**ENAH actin regulator (ENAH), Macaca fascicularis**

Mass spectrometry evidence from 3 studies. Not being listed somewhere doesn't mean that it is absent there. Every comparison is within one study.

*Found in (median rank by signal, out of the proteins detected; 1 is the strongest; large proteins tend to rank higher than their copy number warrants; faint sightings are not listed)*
* spinal cord; no. 1600 of 5200 (1 study)
* cerebral cortex; no. 2300 of 5300 (1 study)
* liver; no. 2800 of 4300 (1 study)

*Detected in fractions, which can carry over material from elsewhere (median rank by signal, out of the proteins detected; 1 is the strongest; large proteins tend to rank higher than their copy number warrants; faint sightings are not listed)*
* cerebral cortex, synaptosomes; no. 1800 of 7900 (1 study)